== CELE_T28B4.1 (F-box domain-containing protein) in Caenorhabditis elegans ==

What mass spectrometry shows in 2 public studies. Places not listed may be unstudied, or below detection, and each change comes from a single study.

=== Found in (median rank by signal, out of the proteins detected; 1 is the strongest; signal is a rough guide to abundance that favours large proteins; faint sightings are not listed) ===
- whole animal; #1600 of 6000 (1 study)

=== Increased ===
- whole adult Caenorhabditis elegans worms fed E. coli HT115 | adult day 12 vs adult day 2, both control RNAi | 1.7× (n=5)

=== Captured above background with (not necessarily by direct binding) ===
- streptavidin pull-downs from Caenorhabditis elegans worms | UFD-3 TurboID pull-down vs no TurboID control | 5× (n=3)